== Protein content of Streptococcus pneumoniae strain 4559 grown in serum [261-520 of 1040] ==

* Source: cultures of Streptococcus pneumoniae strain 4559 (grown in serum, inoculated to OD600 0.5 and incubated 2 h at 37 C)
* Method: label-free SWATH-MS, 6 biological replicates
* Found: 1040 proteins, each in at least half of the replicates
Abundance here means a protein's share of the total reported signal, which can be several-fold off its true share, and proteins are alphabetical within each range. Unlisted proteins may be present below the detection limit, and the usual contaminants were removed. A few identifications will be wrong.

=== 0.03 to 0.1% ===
Oligopeptide transport ATP-binding protein AmiF (amiF); V-type ATP synthase beta chain (atpB); 4-hydroxy-tetrahydrodipicolinate reductase (dapB); D-alanine--D-alanine ligase (ddl); 3-hydroxyacyl-[acyl-carrier-protein] dehydratase FabZ (fabZ); Glycerol-3-phosphate dehydrogenase [NAD(P)+] (gpsA); DNA ligase (ligA); UDP-N-acetylglucosamine 1-carboxyvinyltransferase 1 (murA1); Peptide chain release factor 3 (prfC); Manganese ABC transporter substrate-binding lipoprotein PsaA (psaA); CTP synthase (pyrG); UPF0210 protein SPP_0289 (SPP_0289); Threonine--tRNA ligase (thrS); UMP kinase (WP_000002996.1); DEAD/DEAH box helicase (WP_000011003.1); methionine--tRNA ligase (WP_000021543.1); cell division ATP-binding protein FtsE (WP_000022268.1); SAM-dependent DNA methyltransferase (WP_000029056.1); transcription termination/antitermination protein NusA (WP_000032273.1); cation-translocating P-type ATPase (WP_000032458.1); S-ribosylhomocysteine lyase (WP_000032551.1); CBS domain-containing protein (WP_000033830.1); glycine--tRNA ligase subunit alpha (WP_000038738.1).
galactokinase (WP_000047000.1); UDP-N-acetylmuramate--L-alanine ligase (WP_000048090.1); 30S ribosomal protein S18 (WP_000068664.1); universal stress protein (WP_000079148.1); saccharopine dehydrogenase family protein (WP_000088777.1); ABC transporter permease (WP_000103697.1); thiamine pyrophosphate-dependent dehydrogenase E1 component subunit alpha (WP_000105361.1); ATP-dependent Clp protease ATP-binding subunit ClpX (WP_000106346.1); 5-methyltetrahydropteroyltriglutamate--homocysteine S-methyltransferase (WP_000108189.1); phosphate ABC transporter ATP-binding protein (WP_000109217.1); GntR family transcriptional regulator (WP_000119153.1); hypothetical protein (WP_000132572.1); dihydroxy-acid dehydratase (WP_000137358.1); pyridoxal 5'-phosphate synthase lyase subunit PdxS (WP_000138517.1); WP_000143265.1; purine-nucleoside phosphorylase (WP_000143443.1); nicotinate-nucleotide adenylyltransferase (WP_000151313.1); RNase adapter RapZ (WP_000163033.1); methionyl-tRNA formyltransferase (WP_000163703.1); bifunctional phosphoribosylaminoimidazolecarboxamide formyltransferase/IMP cyclohydrolase (WP_000167081.1); threonine synthase (WP_000177175.1); type I DNA topoisomerase (WP_000179638.1); ABC transporter permease/substrate-binding protein (WP_000182971.1).
V-type ATP synthase subunit A (WP_000191784.1); ribosome biogenesis GTPase YlqF (WP_000201300.1); carboxymuconolactone decarboxylase family protein (WP_000206761.1); LemA family protein (WP_000219823.1); DegV family protein (WP_000219938.1); bifunctional hydroxymethylpyrimidine kinase/phosphomethylpyrimidine kinase (WP_000221713.1); DNA starvation/stationary phase protection protein (WP_000229856.1); LytR family transcriptional regulator (WP_000239278.1); oligoendopeptidase F (WP_000244118.1); glycyl radical protein (WP_000248305.1); type II/IV secretion system protein (WP_000249550.1); rhodanese-like domain-containing protein (WP_000259256.1); protein jag (WP_000260025.1); CBS domain-containing protein (WP_000268654.1); type I pullulanase (WP_000283081.1); nicotinate phosphoribosyltransferase (WP_000283118.1); F0F1 ATP synthase subunit gamma (WP_000301210.1); PTS lactose transporter subunit IIBC (WP_000359341.1); methylenetetrahydrofolate--tRNA-(uracil(54)-C(5))-methyltransferase (FADH(2)-oxidizing) TrmFO (WP_000363054.1); pyridoxal phosphate-dependent aminotransferase (WP_000366348.1); ComEA family DNA-binding protein (WP_000387344.1); glycosyltransferase (WP_000389894.1); enoyl-CoA hydratase (WP_000400073.1).
ribonuclease Y (WP_000404940.1); Stp1/IreP family PP2C-type Ser/Thr phosphatase (WP_000406251.1); acetolactate synthase large subunit (WP_000411764.1); YihA family ribosome biogenesis GTP-binding protein (WP_000422599.1); alpha-mannosidase (WP_000432779.1); oligoendopeptidase F (WP_000435544.1); nucleoside-diphosphate kinase (WP_000438289.1); 30S ribosomal protein S17 (WP_000440801.1); DUF1797 family protein (WP_000443573.1); alpha-ketoacid dehydrogenase subunit beta (WP_000448724.1); 50S ribosomal protein L11 methyltransferase (WP_000451134.1); hypothetical protein (WP_000461502.1); translation initiation factor IF-3 (WP_000466297.1); IreB family regulatory phosphoprotein (WP_000507059.1); histidine phosphatase family protein (WP_000508615.1); signal recognition particle-docking protein FtsY (WP_000522333.1); DEAD/DEAH box helicase (WP_000526345.1); sodium/solute symporter (WP_000537365.1); ABC transporter ATP-binding protein (WP_000565531.1); ABC transporter ATP-binding protein (WP_000571283.1); DUF4479 domain-containing protein (WP_000578309.1); DNA polymerase III subunit beta (WP_000581147.1); ABC-F family ATP-binding cassette domain-containing protein (WP_000584852.1).
bifunctional riboflavin kinase/FAD synthetase (WP_000587444.1); cysteine--tRNA ligase (WP_000591094.1); hypothetical protein (WP_000595758.1); single-stranded DNA-binding protein (WP_000609607.1); ATP-dependent Clp protease proteolytic subunit (WP_000613477.1); Stk1 family PASTA domain-containing Ser/Thr kinase (WP_000614540.1); 50S ribosomal protein L18 (WP_000624044.1); SAM-dependent DNA methyltransferase (WP_000627748.1); methionyl aminopeptidase (WP_000631538.1); 2-C-methyl-D-erythritol 4-phosphate cytidylyltransferase (WP_000638502.1); 1-phosphofructokinase (WP_000640782.1); chromosomal replication initiator protein DnaA (WP_000660615.1); alpha-xylosidase (WP_000688706.1); pyroglutamyl-peptidase I (WP_000699369.1); PTS fructose transporter subunit IIC (WP_000701427.1); HD domain-containing protein (WP_000703180.1); Asp-tRNA(Asn)/Glu-tRNA(Gln) amidotransferase subunit GatC (WP_000705419.1); phosphate acyltransferase PlsX (WP_000717456.1); response regulator transcription factor (WP_000722076.1); ABC transporter substrate-binding protein (WP_000726146.1); ABC transporter permease subunit (WP_000726273.1); YbbR-like domain-containing protein (WP_000742290.1); 4-alpha-glucanotransferase (WP_000747289.1).
M15 family metallopeptidase (WP_000747771.1); dihydrolipoamide acetyltransferase (WP_000752700.1); ABC transporter permease (WP_000759902.1); exodeoxyribonuclease III (WP_000767472.1); type I 3-dehydroquinate dehydratase (WP_000767762.1); phosphoribosylamine--glycine ligase (WP_000772184.1); phage major capsid protein (WP_000774646.1); hypothetical protein (WP_000777760.1); pyridoxal phosphate-dependent aminotransferase (WP_000777777.1); UDP-N-acetylmuramoyl-tripeptide--D-alanyl-D-alanine ligase (WP_000778714.1); YSIRK-type signal peptide-containing protein (WP_000795204.1); peptide-methionine (R)-S-oxide reductase MsrB (WP_000818203.1); transcription elongation factor GreA (WP_000818760.1); transporter substrate-binding domain-containing protein (WP_000837350.1); formate--tetrahydrofolate ligase (WP_000845290.1); bifunctional pyr operon transcriptional regulator/uracil phosphoribosyltransferase PyrR (WP_000850024.1); 23S rRNA (guanosine(2251)-2'-O)-methyltransferase RlmB (WP_000855754.1); diaminopimelate decarboxylase (WP_000856512.1); cysteine desulfurase (WP_000863509.1); 3-deoxy-7-phosphoheptulonate synthase (WP_000864059.1); 50S ribosomal protein L9 (WP_000864220.1); glucosamine-6-phosphate deaminase (WP_000864619.1); response regulator transcription factor (WP_000866065.1).
response regulator transcription factor (WP_000866698.1); PASTA domain-containing protein (WP_000872279.1); lipoate--protein ligase (WP_000873985.1); ATP-dependent Clp protease ATP-binding subunit (WP_000882517.1); amino acid ABC transporter ATP-binding protein (WP_000891772.1); hypoxanthine phosphoribosyltransferase (WP_000892185.1); DUF948 domain-containing protein (WP_000895040.1); RIP metalloprotease RseP (WP_000900660.1); SIS domain-containing protein (WP_000903548.1); NAD(P)H-dependent oxidoreductase (WP_000915928.1); co-chaperone GroES (WP_000917330.1); DeoR/GlpR transcriptional regulator (WP_000917600.1); phosphate signaling complex protein PhoU (WP_000946463.1); threonine ammonia-lyase IlvA (WP_000952964.1); ATP-binding cassette domain-containing protein (WP_000958770.1); DNA-directed RNA polymerase subunit omega (WP_000979235.1); YbaB/EbfC family nucleoid-associated protein (WP_000981526.1); hydroxymethylglutaryl-CoA synthase (WP_000998532.1); hypothetical protein (WP_001002347.1); peptide chain release factor 1 (WP_001028801.1); YSIRK-type signal peptide-containing protein (WP_001032485.1); polysaccharide biosynthesis protein (WP_001035700.1); PBP1A family penicillin-binding protein (WP_001039982.1).
adenine phosphoribosyltransferase (WP_001049323.1); DUF3042 family protein (WP_001051780.1); acetyl-CoA carboxylase biotin carboxyl carrier protein (WP_001052244.1); molecular chaperone DnaJ (WP_001066288.1); M42 family metallopeptidase (WP_001077206.1); 30S ribosomal protein S14 (WP_001085703.1); amino acid ABC transporter ATP-binding protein (WP_001096313.1); aldo/keto reductase (WP_001099680.1); proteinase (WP_001102216.1); bifunctional (p)ppGpp synthetase/guanosine-3',5'-bis(diphosphate) 3'-pyrophosphohydrolase (WP_001123793.1); nucleoid-associated protein (WP_001141619.1); polysaccharide biosynthesis tyrosine autokinase CpsD (WP_001142507.1); tRNA 4-thiouridine(8) synthase ThiI (WP_001200084.1); glutathione-disulfide reductase (WP_001209588.1); response regulator transcription factor (WP_001219146.1); rRNA pseudouridine synthase (WP_001222228.1); UDP-N-acetylglucosamine 1-carboxyvinyltransferase (WP_001227083.1); ABC transporter substrate-binding protein/permease (WP_001227307.1); DUF1002 domain-containing protein (WP_001227738.1); anaerobic ribonucleoside-triphosphate reductase (WP_001242285.1); chorismate synthase (WP_001269866.1); tRNA 2-thiouridine(34) synthase MnmA (WP_001282958.1); ribose-phosphate diphosphokinase (WP_001283813.1).
TrkA family potassium uptake protein (WP_001283896.1); aspartate carbamoyltransferase (WP_001293845.1); mannose-6-phosphate isomerase, class I (WP_001294320.1); phenylalanine--tRNA ligase subunit alpha (WP_001813261.1); 3-phosphoshikimate 1-carboxyvinyltransferase (WP_001813565.1); ABC transporter ATP-binding protein (WP_001813611.1); DNA polymerase I (WP_001836998.1); HPr kinase/phosphorylase (WP_012386808.1); DegT/DnrJ/EryC1/StrS aminotransferase family protein (WP_012386878.1); serine protease (WP_012386936.1); hypothetical protein (WP_033605050.1); polysaccharide deacetylase family protein (WP_049778902.1); N-acetylmuramoyl-L-alanine amidase family protein (WP_050197950.1); DNA mismatch repair protein MutS (WP_061648506.1); lantibiotic biosynthesis protein (WP_127820888.1); phosphotransferase family protein (WP_127820893.1); elongation factor 4 (WP_127820902.1); sugar-phosphatase (WP_127820909.1); ATP-dependent Clp protease ATP-binding subunit (WP_127820923.1); sugar transferase (WP_139665153.1); LPXTG cell wall anchor domain-containing protein (WP_139665154.1); YSIRK-type signal peptide-containing protein (WP_139665161.1); Glucose-6-phosphate 1-dehydrogenase (zwf).

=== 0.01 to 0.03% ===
GMP reductase (guaC); DUF536 domain-containing protein (WP_000021242.1); purine-nucleoside phosphorylase (WP_000022084.1); F0F1 ATP synthase subunit epsilon (WP_000068050.1); LytR family transcriptional regulator (WP_000091072.1); orotate phosphoribosyltransferase (WP_000170936.1); alpha,alpha-phosphotrehalase (WP_000171227.1); beta-galactosidase (WP_000196555.1); 3-deoxy-7-phosphoheptulonate synthase (WP_000230664.1); GntR family transcriptional regulator (WP_000238265.1); transcription antiterminator (WP_000285698.1); ribonuclease Z (WP_000354336.1); Hsp33 family molecular chaperone HslO (WP_000357836.1); RNA-binding transcriptional accessory protein (WP_000359134.1); 1,4-alpha-glucan branching protein GlgB (WP_000370271.1); primosomal protein DnaI (WP_000446531.1); class 1b ribonucleoside-diphosphate reductase subunit beta (WP_000451369.1); Cof-type HAD-IIB family hydrolase (WP_000453143.1); isoprenyl transferase (WP_000466720.1); YebC/PmpR family DNA-binding transcriptional regulator (WP_000532876.1); aspartate-semialdehyde dehydrogenase (WP_000542472.1); F0F1 ATP synthase subunit B (WP_000558554.1); DUF386 domain-containing protein (WP_000587138.1); response regulator transcription factor (WP_000590640.1); metal ABC transporter ATP-binding protein (WP_000619143.1); DUF1447 family protein (WP_000639577.1); peptide cleavage/export ABC transporter (WP_000668272.1).
NAD(P)H-dependent oxidoreductase (WP_000673689.1); MetQ/NlpA family ABC transporter substrate-binding protein (WP_000694502.1); 3-dehydroquinate synthase (WP_000702173.1); DNA-protecting protein DprA (WP_000705304.1); amino acid ABC transporter substrate-binding protein (WP_000724960.1); PDZ domain-containing protein (WP_000727278.1); efflux RND transporter periplasmic adaptor subunit (WP_000728637.1); acetylxylan esterase (WP_000795130.1); hypothetical protein (WP_000822864.1); rhodanese-related sulfurtransferase (WP_001030031.1); 6,7-dimethyl-8-ribityllumazine synthase (WP_001099502.1); metallophosphoesterase (WP_001118963.1); asparaginase (WP_001124777.1); RidA family protein (WP_001140412.1); pyrimidine-nucleoside phosphorylase (WP_001202947.1); peptidoglycan bridge formation alanyltransferase MurN (WP_001229511.1); N-carbamoylputrescine amidase (WP_001246755.1); metal ABC transporter ATP-binding protein (WP_001269474.1); cell division regulator GpsB (WP_001808467.1); DNA-directed RNA polymerase subunit delta (WP_001808720.1); pur operon repressor (WP_001809310.1); bifunctional folylpolyglutamate synthase/dihydrofolate synthase (WP_045605469.1); penicillin-binding protein 2 (WP_078145245.1); Gfo/Idh/MocA family oxidoreductase (WP_078145250.1); peptide chain release factor 2 (WP_097556756.1); TIGR01457 family HAD-type hydrolase (WP_127820910.1).